**Proteins in brain mitochondrial preparations from female Drosophila melanogaster on a control diet (1 to 254 of 2034)**

Mitochondria were prepared from the brains of female fruit flies from a lineage kept on a standard control diet. They serve as the reference group in a study of whether a calorie-rich western diet given to ancestors alters feeding behaviour and brain mitochondria in later generations.

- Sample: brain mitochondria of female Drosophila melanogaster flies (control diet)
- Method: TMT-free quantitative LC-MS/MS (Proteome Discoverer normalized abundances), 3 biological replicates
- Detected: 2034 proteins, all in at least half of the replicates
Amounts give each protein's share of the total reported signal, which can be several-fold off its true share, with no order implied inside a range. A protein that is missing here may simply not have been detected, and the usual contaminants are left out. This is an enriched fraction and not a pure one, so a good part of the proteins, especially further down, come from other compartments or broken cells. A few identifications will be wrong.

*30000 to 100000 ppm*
- betaTub56D, Tubulin beta-1 chain [Q24560] — annotated in: cytoplasm and cytoskeleton
- blw, ATP synthase subunit alpha, mitochondrial [P35381] — annotated in: mitochondrion

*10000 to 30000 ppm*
- Adh, Alcohol dehydrogenase [P00334]
- alpha-Spec, Alpha spectrin, isoform C [M9PBI5]
- Arr2, Phosrestin-1 [P19107]
- ATPsynbeta, ATP synthase subunit beta [L0MQ04]
- Gs2, Glutamine synthetase [X2JDA5]
- mAcon1, Aconitate hydratase, mitochondrial [Q9VIE8]
- porin, Voltage-dependent anion-selective channel [Q94920]
- Pyk, Pyruvate kinase [O62619]
- sesB, ADP,ATP carrier protein [Q26365]

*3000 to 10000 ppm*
- Alat, alanine transaminase [Q9VYD9]
- alphaTub84B, Tubulin alpha-1 chain [P06603]
- anon-WO0153538.36, Acetyl-CoA deacylase [Q9VAC1]
- Ar1, Aldo-keto reductase 1B [M9PF61]
- Arr1, Phosrestin-2 [P15372]
- ATPsyngamma, ATP synthase subunit gamma, mitochondrial [O01666]
- ATPsynO, ATP synthase subunit O, mitochondrial [Q24439]
- beta-Spec, Spectrin beta chain [M9PF16]
- chp, Chaoptin, isoform D [A0A0B4KHX5]
- comt, Vesicle-fusing ATPase 1 [P46461]
- COX5A, Cytochrome c oxidase subunit 5A, mitochondrial [Q94514]
- CRMP, dihydropyrimidinase [Q9V3N7]
- Cs1, Probable citrate synthase, mitochondrial [Q9W401]
- Cyp1, Peptidyl-prolyl cis-trans isomerase [P25007]
- Cyt-c-p, Cytochrome c-2 [P84029]
- Dmel\CG9512, GH11762p [Q9VY05]
- E3, Dihydrolipoyl dehydrogenase [Q9VVL7]
- eEF1alpha1, Elongation factor 1-alpha 1 [P08736]
- eEF2, Eukaryotic translation elongation factor 2 [P13060]
- Eno, Enolase [P15007]
- fabp, Fatty acid binding protein, isoform C [Q8INK3]
- FASN1, 3-hydroxyacyl-[acyl-carrier-protein] dehydratase [B7Z001]
- futsch, Microtubule-associated protein futsch [Q9W596]
- Gabat, (S)-3-amino-2-methylpropionate transaminase [Q9VW68]
- Gad1, Glutamate decarboxylase [P20228]
- Gapdh2, Glyceraldehyde-3-phosphate dehydrogenase 2 [P07487]
- Gdi, Rab GDP dissociation inhibitor [Q9VLB7]
- Glyp, Glycogen phosphorylase [Q9XTL9]
- His2B, Histone H2B [P02283]
- His3.3A/His3.3B, Histone H3.3A [C0HL66]
- His4, Histone H4 [P84040]
- Hsc70-4, Heat shock 70 kDa protein cognate 4 [P11147]
- Hsp83, Heat shock protein 83 [P02828]
- Idh3a, Probable isocitrate dehydrogenase [NAD] subunit alpha, mitochondrial [Q9VWH4]
- igl, Igloo, isoform A [Q7JPS2]
- Mdh2, Malate dehydrogenase [Q9VEB1]
- nrv3, FI04632p [Q7JS69]
- Obp44a, Odorant-binding protein 44a, isoform A [Q7K084]
- P5CDh1, Multifunctional fusion protein [Q9VNX4]
- Pgk, Phosphoglycerate kinase [Q01604]
- Pglym78, Phosphoglycerate mutase [Q9VAN7]
- Pka-R2, cAMP-dependent protein kinase type II regulatory subunit [P81900]
- Rop, Protein ROP [Q07327]
- Tpi, Triosephosphate isomerase [P29613]
- tsr, Cofilin/actin-depolymerizing factor homolog [P45594]
- UQCR-C1, Mitochondrial-processing peptidase subunit beta [Q9VFF0]
- UQCR-C2, AT02348p [Q9VV75]
- Vha26, V-type proton ATPase subunit E [P54611]
- Vha55, V-type proton ATPase subunit B [P31409]
- Vha68-1, V-type proton ATPase catalytic subunit A isoform 1 [P48602]

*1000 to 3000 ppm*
- Acaa, HL08109p [Q9VL70]
- AcCoAS, Acetyl-coenzyme A synthetase [Q59E09]
- Ace, Carboxylic ester hydrolase [E1JIJ8]
- Act5C, Actin-5C [P10987]
- Aldh, Aldehyde dehydrogenase [Q9VLC5]
- alpha-KGDHC, Dihydrolipoyllysine-residue succinyltransferase component of 2-oxoglutarate dehydrogenase complex, mitochondrial [Q9VGQ1]
- alphaSnap, Alpha-soluble NSF attachment protein [Q23983]
- Ank2, Ankyrin 2, isoform U [M9MRX4]
- AP-1-2beta, AP complex subunit beta [Q24253]
- AP-2alpha, AP-2 complex subunit alpha [P91926]
- apolpp, Apolipophorins [Q9V496]
- ATPCL, ATP-citrate synthase [Q7KN85]
- ATPsynB, ATP synthase subunit b, mitochondrial [Q94516]
- ATPsynCF6, ATP synthase-coupling factor 6, mitochondrial [Q24407]
- ATPsynD, ATP synthase subunit d, mitochondrial [Q24251]
- ATPsyndelta, ATP synthase, delta subunit, isoform A [Q9W2X6]
- ATPsynE, ATP synthase subunit e, mitochondrial [O77134]
- awd, Nucleoside diphosphate kinase [A0A0B4LHX6]
- Bacc, Bacchus [Q9VQF7]
- bnb, Protein bangles and beads [P29746]
- capt, Adenylyl cyclase-associated protein [Q9VPX6]
- Cat, Catalase [P17336]
- CG14762-RA, MIP14966p [D0Z756]
- CG31149, Uncharacterized protein, isoform H
- Chc, Clathrin heavy chain [P29742]
- Chd64, Transgelin [Q9VZI1]
- chic, Profilin [P25843]
- cib, Ciboulot, isoform A [O97428]
- cora, Protein 4.1 homolog [Q9V8R9]
- COX4, Cytochrome c oxidase subunit 4, isoform A [Q9VIQ8]
- COX5B, Cytochrome c oxidase subunit 5B, isoform A [Q9VMB9]
- COX6B, Cytochrome c oxidase subunit [Q9VWD1]
- cpx, Complexin, isoform S [E1JJ32]
- Dap160, Dynamin associated protein 160, isoform D [M9ND00]
- Dmel\CG10098, LD30995p [Q9VI64]
- Dmel\CG11267, 10 kDa heat shock protein, mitochondrial [Q9VU35]
- Dmel\CG14812, Late endosomal/lysosomal adaptor and MAPK and MTOR activator 5 [O96824]
- Dmel\CG2852, Peptidyl-prolyl cis-trans isomerase [Q9W227]
- Dmel\CG6330, GH09623p [Q9VBA0]
- Dmel\CG9394, RH02475p [Q9W2L6]
- Eaat1, Amino acid transporter [O77062]
- eEF1alpha2, Elongation factor 1-alpha 2 [P05303]
- eEF1gamma, Elongation factor 1-gamma [Q9NJH0]
- eIF4A, Eukaryotic initiation factor 4A [Q02748]
- EndoA, Endophilin-A [Q8T390]
- ERp60, Protein disulfide-isomerase [Q3YMU0]
- ETFB, Electron transfer flavoprotein subunit beta [Q0KHZ6]
- fax, Failed axon connections [Q95RI5]
- Fkbp12, Peptidyl-prolyl cis-trans isomerase Fkbp12 [P48375]
- Fum1, Fumarate hydratase [Q9W3X6]
- Galphao, G protein alpha o subunit [P16378]
- gammaSnap1, Gamma-soluble NSF attachment protein [Q9U6R9]
- Gapdh1, Glyceraldehyde-3-phosphate dehydrogenase 1 [P07486]
- Gbeta13F, Guanine nucleotide-binding protein subunit beta-1 [P26308]
- Gbeta76C, Guanine nucleotide-binding protein subunit beta-2 [P29829]
- Ggamma30A, Guanine nucleotide-binding protein subunit gamma [X2JDM7]
- Got2, Aspartate aminotransferase [Q8IPY3]
- Gpdh1, Glycerol-3-phosphate dehydrogenase [NAD(+)], cytoplasmic [P13706]
- Gpo1, Glycerol-3-phosphate dehydrogenase [Q7K569]
- Gs1, Glutamine synthetase 1, mitochondrial [P20477]
- Had1, Beta hydroxy acid dehydrogenase 1, isoform A [Q9VXI1]
- Hsc70-3, Endoplasmic reticulum chaperone BiP [P29844]
- Hsc70-5, Heat shock 70 kDa protein cognate 5 [P29845]
- Hsc70Cb, isoform G [M9MSL3]
- Hsp23, Heat shock protein 23 [P02516]
- Hsp60A, Heat shock protein 60A [O02649]
- Idgf4, Chitinase-like protein Idgf4 [Q9W303]
- Idh, Isocitrate dehydrogenase [B7Z0E0]
- Idh3b, Isocitric dehydrogenase subunit beta [Q9VD58]
- Idh3g, Isocitrate dehydrogenase (NAD(+)) 3 non-catalytic subunit gamma, isoform A [Q8MT18]
- inaD, Inactivation-no-after-potential D protein [Q24008]
- Ktl, GH08630p [Q9VDH3]
- Lam, Lamin Dm0 [P08928]
- Mdh1, Malate dehydrogenase [Q9VKX2]
- Mitofilin, MICOS complex subunit Mic60 [P91928]
- Mtpalpha, Enoyl-CoA hydratase [Q9V397]
- muc, Dihydrolipoyllysine-residue acetyltransferase [Q9VM14]
- ND-75, NADH-ubiquinone oxidoreductase 75 kDa subunit, mitochondrial [Q94511]
- ND-MLRQ, GEO09626p1 [Q8SYJ2]
- ninaC, Neither inactivation nor afterpotential protein C [P10676]
- norpA, 1-phosphatidylinositol 4,5-bisphosphate phosphodiesterase [P13217]
- Nrg, Neuroglian, isoform G [M9NEZ5]
- nSyb, Neuronal synaptobrevin [Q9W0C1]
- OtopLa, Otopetrin-like a, isoform A [Q9W4A6]
- pAbp, Polyadenylate-binding protein [P21187]
- Pdh, Fat body protein 2 [Q9VV42]
- Pdha, Pyruvate dehydrogenase E1 component subunit alpha [Q7KVX1]
- Pdhb, Pyruvate dehydrogenase E1 component subunit beta, mitochondrial [Q7K5K3]
- Pdi, Protein disulfide-isomerase [P54399]
- Pfk, ATP-dependent 6-phosphofructokinase [P52034]
- Pgi, Glucose-6-phosphate isomerase [P52029]
- Phb1, Prohibitin 1 [P24156]
- Phb2, Prohibitin [A8DYI6]
- Phgdh, GH03305p [Q9VKI8]
- Pka-C1, cAMP-dependent protein kinase catalytic subunit 1 [P12370]
- Pp2A-29B, Protein phosphatase PP2A regulatory subunit A [H5V8B8]
- Prx2, Peroxiredoxin 2 [Q9V3P0]
- Prx2540-2, Peroxiredoxin 2540-2 [Q7JX87]
- Prx5, Peroxiredoxin-5 [Q960M4]
- Psa, Puromycin-sensitive aminopeptidase [Q8IRH1]
- Q8MMD2, Epidermal growth factor receptor pathway substrate clone 15, isoform B
- RFeSP, Cytochrome b-c1 complex subunit Rieske, mitochondrial [Q9VQ29]
- ringer, Tubulin polymerization-promoting protein homolog [Q9VV43]
- RpLP2, Large ribosomal subunit protein P2 [P05389]
- RpS16, Small ribosomal subunit protein uS9 [Q9W237]
- RpS17, Small ribosomal subunit protein eS17 [P17704]
- RpS19a, Small ribosomal subunit protein eS19A [P39018]
- RpS2, Small ribosomal subunit protein uS5 [P31009]
- RpS27A, Ubiquitin-ribosomal protein eS31 fusion protein [P15357]
- RpS3, Small ribosomal subunit protein uS3 [Q06559]
- RpS3A, Small ribosomal subunit protein eS1 [P55830]
- Rtnl1, Reticulon-like protein [E1JHT6]
- Scsalpha1, Succinate--CoA ligase [ADP/GDP-forming] subunit alpha, mitochondrial [Q94522]
- ScsbetaA, Succinate--CoA ligase [Q95U38]
- scu, 3-hydroxyacyl-CoA dehydrogenase type-2 [O18404]
- SdhA, Succinate dehydrogenase [ubiquinone] flavoprotein subunit, mitochondrial [Q94523]
- SdhB, Succinate dehydrogenase [ubiquinone] iron-sulfur subunit, mitochondrial [P21914]
- slgA, Proline dehydrogenase 1, mitochondrial [Q04499]
- Sod1, Superoxide dismutase [Cu-Zn] [P61851]
- Ssadh, Succinate-semialdehyde dehydrogenase [Q9VBP6]
- sta, Small ribosomal subunit protein uS2 [P38979]
- Syt1, Synaptotagmin 1 [P21521]
- Syx1A, Syntaxin 1A, isoform B [A0A0B4JCZ4]
- Tkt, transketolase [Q9VHN7]
- trol, Terribly reduced optic lobes, isoform AT [Q9W4Y3]
- Trxr1, Thioredoxin reductase 1, mitochondrial [P91938]
- Tsf1, Transferrin [Q9VWV6]
- Tudor-SN, Staphylococcal nuclease domain-containing protein 1 [Q9W0S7]
- Uba1, Ubiquitin-activating enzyme E1 [Q8T0L3]
- veli, Protein lin-7 homolog [Q9VBY7]
- Vha44, V-type proton ATPase subunit C [Q9V7N5]
- Yp1, Vitellogenin-1 [P02843]
- Yp2, Vitellogenin-2 [P02844]
- zip, Zipper, isoform I [A0A0B4K7Q4]

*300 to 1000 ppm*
- 14-3-3zeta, 14-3-3 protein zeta [P29310]
- AnxB9, Annexin B9 [P22464]
- AP-2mu, Adaptor protein complex 2, mu subunit, isoform A [O62530]
- APT1, Uncharacterized protein, isoform E [M9PEW1]
- Atat, Alpha-tubulin N-acetyltransferase 1 [Q9VSY4]
- ATPsynF, Putative ATP synthase subunit f, mitochondrial [Q9W141]
- ATPsynG, ATP synthase subunit [Q9VKM3]
- B52, Serine-arginine protein 55 [P26686]
- brp, Bruchpilot, isoform J
- Calr, Calreticulin [P29413]
- CG13719, Uncharacterized protein, isoform G
- CG17896, Probable methylmalonate-semialdehyde/malonate-semialdehyde dehydrogenase [acylating], mitochondrial [Q7KW39]
- ChAT, Choline O-acetyltransferase [P07668]
- Cndp2, Carnosine dipeptidase 2, isoform A [Q8MT58]
- COX7A, Cytochrome c oxidase subunit 7A, isoform B [A0A0B4K6C3]
- Cyt-c1, Cytochrome c1, isoform A [Q9VRL0]
- Dmel\CG1648, Uncharacterized protein, isoform B [A1Z7Z4]
- Dmel\CG1943, Microtubule-associated protein Jupiter [Q9VI56]
- Dmel\CG5355, Post-proline cleaving enzyme [Q9VKW5]
- Dmel\CG6329, Protein quiver [Q7K188]
- Fer2LCH, Ferritin [A0A0B4KHF0]
- flr, Actin-interacting protein 1 [Q9VU68]
- GH07925p, Short/branched chain specific acyl-CoA dehydrogenase, mitochondrial
- Got1, Aspartate transaminase [A1ZAA5]
- Gp93, Heat shock protein 83 [Q9VAY2]
- GstD1, Glutathione S-transferase D1 [P20432]
- Hasp, Hig-anchoring scaffold protein, isoform G [B7YZX0]
- Hel25E, ATP-dependent RNA helicase WM6 [Q27268]
- hts, Hu li tai shao, isoform Q [A0A0B4K7A5]
- lap, Like-AP180, isoform F [A0A0B4K631]
- Mcad, Medium-chain specific acyl-CoA dehydrogenase, mitochondrial [Q9VSA3]
- mEFTu1, Elongation factor Tu [A1Z9E3]
- Men, Malic enzyme [Q9VG31]
- Mpcp2, Phosphate carrier protein, mitochondrial [Q0E8E8]
- Mtpbeta, acetyl-CoA C-acyltransferase [Q9W1H8]
- ND-51, NADH dehydrogenase [ubiquinone] flavoprotein 1, mitochondrial [Q9VMI3]
- Nlp, Nucleoplasmin-like protein [Q27415]
- Nurf-38, Inorganic pyrophosphatase [O77460]
- P32, CG6459 protein [Q7JXC4]
- PHGPx, Glutathione peroxidase [Q8IRD3]
- Prps, Ribose-phosphate diphosphokinase [Q9VT33]
- ps, RNA-binding protein Pasilla [A0A0B4KGY6]
- Pu, GTP cyclohydrolase 1 [P48596]
- Rack1, Small ribosomal subunit protein RACK1 [O18640]
- Rho1, Ras-like GTP-binding protein Rho1 [P48148]
- RpL10, Large ribosomal subunit protein uL16 [O61231]
- RpL3, Large ribosomal subunit protein uL3 [O16797]
- RpLP0, Large ribosomal subunit protein uL10 [P19889]
- RpLP1, Large ribosomal subunit protein P1 [P08570]
- RpS13, Small ribosomal subunit protein uS15 [Q03334]
- RpS7, Small ribosomal subunit protein eS7 [Q9VA91]
- sgg, Protein kinase shaggy [P18431]
- Sod2, Superoxide dismutase [A0A0B4LGQ1]
- t, Beta-alanyl-dopamine/carcinine hydrolase [Q9W369]
- Tm1, Tropomyosin-1, isoforms 9A/A/B [P06754]
- TppII, Tripeptidyl-peptidase 2 [Q9V6K1]
- UQCR-14, Cytochrome b-c1 complex subunit 7 [Q9VXI6]
- Vha36-1, V-type proton ATPase subunit D 1 [Q9V7D2]
- vib, MIP08680p [Q9VDY8]

ATP synthase subunits, porin, aconitase and the ADP/ATP carrier sit near the top, next to tubulins, spectrins, glycolytic enzymes and histones, so the preparation is a crude mitochondrial fraction. Phosrestin-1 (Arr2) and chaoptin are photoreceptor proteins, which points to eye tissue in the dissected material.